Gallus gallus OSTM1, Uncharacterized protein

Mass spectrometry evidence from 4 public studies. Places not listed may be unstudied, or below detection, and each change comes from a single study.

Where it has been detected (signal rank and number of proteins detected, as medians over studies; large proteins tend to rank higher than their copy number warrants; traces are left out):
* brain	#3400 of 6300 (1 study)
* DT40 cells	#3700 of 6100 (1 study)

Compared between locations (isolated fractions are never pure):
* migrasomes (collagen) vs cell body, in Gallus gallus embryo cells: 2.7-fold higher (n=3)
* migrasomes (trypsin) vs cell body, in Gallus gallus embryo cells: 2.4-fold higher (n=2)

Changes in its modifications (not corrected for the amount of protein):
* S294+S297 phosphorylation (Q5ZMW4): diapause (cold storage at 16 °C for about a week) vs fresh, in chicken embryos (blastoderm): 1.4-fold higher (n=3)
* S294+S297 phosphorylation (Q5ZMW4): 4 h incubation at 37.8 °C vs diapause, in chicken embryos (blastoderm): 1.6-fold lower (n=3)